METTL21A – Protein N-lysine methyltransferase METTL21A, Homo sapiens [Q8WXB1]

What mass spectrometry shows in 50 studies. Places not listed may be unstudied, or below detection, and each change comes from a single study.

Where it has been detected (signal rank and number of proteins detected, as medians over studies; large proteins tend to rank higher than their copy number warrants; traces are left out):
2-cell embryo | no. 1900 of 6100 (1 study)
germinal vesicle oocytes | no. 2000 of 6000 (1 study)
blastocyst | no. 2700 of 5800 (1 study)
mammary epithelial and breast cancer cell lines | no. 2700 of 4300 (1 study)
T-REx-293 cells | no. 4100 of 8900 (1 study)
SKOV3-IP1 cells | no. 3700 of 6300 (1 study)
embryonic stem cells | no. 4100 of 7200 (1 study)
BT-474 cells | no. 4400 of 8000 (2 studies, 2000 to 6700)
PSN1 cells | no. 4700 of 8900 (1 study)
HEK293 Flp-In cells | no. 4600 of 8400 (1 study)
HMy2.C1R cells | no. 4800 of 7700 (1 study)
leukemic stem/progenitor cells | no. 4900 of 7800 (1 study)
SW1463 cells | no. 5200 of 8600 (1 study)
HepG2 cells | no. 5200 of 8500 (3 studies, 5000 to 5200)
trophectoderm-like cells | no. 5300 of 8600 (1 study)
Jurkat cells | no. 5000 of 7500 (1 study)
Calu-3 cells (Homo sapiens with Severe acute respiratory syndrome coronavirus 2) | no. 5000 of 7400 (1 study)
A2780 cells | no. 5000 of 7300 (1 study)
NCI-H2030 cells | no. 5200 of 7900 (1 study)
U2OS cells | no. 5700 of 9300 (2 studies, 5400 to 6000)
induced pluripotent stem cells | no. 5300 of 7900 (7 studies, 3800 to 6400)
HAP1 cells | no. 5600 of 8600 (3 studies, 5200 to 6100)
HEK293T cells | no. 5500 of 8100 (3 studies, 2700 to 5600)
mobilized peripheral blood CD34+ cells | no. 5600 of 8300 (1 study)
A549 cells | no. 6200 of 9400 (2 studies)
HEK293 cells | no. 6300 of 9100 (2 studies, 6300 to 6400)
embryoid bodies | no. 6500 of 9500 (1 study)

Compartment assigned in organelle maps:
cytosol | NCI-H727 cells, HEK293 cells, iNeurons
cytosol, including cytoskeleton | HCC827 cells, MCF7 cells

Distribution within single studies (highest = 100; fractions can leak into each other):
BT-20 cells 100, CAL-51 cells 97, HCC1419 cells 76, HCC1143 cells 76, down to MDA-MB-157 cells 47

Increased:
indisulam (24 h) vs DMSO [human HCT116 cells]: 1.6-fold (n=6)
iPSC 201B7 vs parental dermal fibroblasts [human induced pluripotent stem cells 201B7 vs human dermal fibroblasts HDF1388 in culture]: 2.4-fold (n=3)
ZNF217 knockout vs wild type [human RC-K8 lymphoma cell clones]: 1.3-fold (n=4)

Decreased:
EBV infection (4 days) vs uninfected [primary B cells isolated from human peripheral blood and cultured]: 1.5-fold (n=3)
EBV infection (7 days) vs uninfected [primary B cells isolated from human peripheral blood and cultured]: 1.7-fold (n=3)
EBV infection (14 days) vs uninfected [primary B cells isolated from human peripheral blood and cultured]: 1.9-fold (n=3)
EBV infection (28 days) vs uninfected [primary B cells isolated from human peripheral blood and cultured]: 1.8-fold (n=3)
chronic heat stress 39 °C for 4 days vs 37 °C, Hsp90β knockout [human HEK293T cells]: 1.9-fold (n=3)
Ngn2-induced neurons (18 days) vs hiPSCs [human hiPSC-derived Ngn2-induced neurons vs human hiPSCs]: 17-fold (n=2)
day 2 vs day 0 of neuronal differentiation [H9 human embryonic stem cells differentiating into induced neurons by NGN2 induction]: 1.6-fold (n=2)
day 4 vs day 0 of neuronal differentiation [H9 human embryonic stem cells differentiating into induced neurons by NGN2 induction]: 2-fold (n=2)
day 6 vs day 0 of neuronal differentiation [H9 human embryonic stem cells differentiating into induced neurons by NGN2 induction]: 2-fold (n=2)
day 8 vs day 0 of neuronal differentiation [H9 human embryonic stem cells differentiating into induced neurons by NGN2 induction]: 2-fold (n=2); this study has 2 more such comparisons
day 7 of neuronal induction vs undifferentiated iPSCs [human iPSC-derived cells carrying doxycycline-inducible NGN2, cultured feeder-free]: 2.2-fold (n=3)
day 14 of neuronal induction vs undifferentiated iPSCs [human iPSC-derived cells carrying doxycycline-inducible NGN2, cultured feeder-free]: 2.4-fold (n=3)
day 17 of differentiation vs day 0 [human induced pluripotent stem cells differentiated into keratinocytes in culture]: 2-fold (n=5)
passage 0 vs day 17 of differentiation [human induced pluripotent stem cells differentiated into keratinocytes in culture]: 1.8-fold (n=5)
day 7 of differentiation vs day 0 iPSCs [human Ff-I01 iPSCs differentiated into hepatocyte-like cells in 2D culture]: 1.6-fold (n=3)
day 9 of differentiation vs day 0 iPSCs [human Ff-I01 iPSCs differentiated into hepatocyte-like cells in 2D culture]: 2.1-fold (n=3)
day 11 of differentiation vs day 0 iPSCs [human Ff-I01 iPSCs differentiated into hepatocyte-like cells in 2D culture]: 2.3-fold (n=3)
day 13 of differentiation vs day 0 iPSCs [human Ff-I01 iPSCs differentiated into hepatocyte-like cells in 2D culture]: 2.5-fold (n=3)
day 17 of differentiation vs day 0 iPSCs [human Ff-I01 iPSCs differentiated into hepatocyte-like cells in 2D culture]: 3-fold (n=2)
radioresistant OE33R vs parental radiosensitive OE33P [human OE33 oesophageal adenocarcinoma cells]: 4-fold (n=4)
day 8 vs day 0 of neuronal induction, 2D culture [human ReNcell neural stem cells differentiated into neurons]: 1.4-fold (n=2)
day 18 vs day 0 of neuronal induction, 2D culture [human ReNcell neural stem cells differentiated into neurons]: 1.5-fold (n=2)
500 nM decitabine vs untreated [human SKOV3-IP1 ovarian cancer cells]: 3.6-fold (n=3)
reconditioning with whole blood vs decellularized [tissue-engineered human veins]: 1.8-fold (n=15)

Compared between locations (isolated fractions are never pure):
cultured fibroblasts vs cultured keratinocytes [Homo sapiens]: 3.6-fold higher (n=5)
nucleus vs cytosol [human neural stem cells]: 2-fold lower (n=4)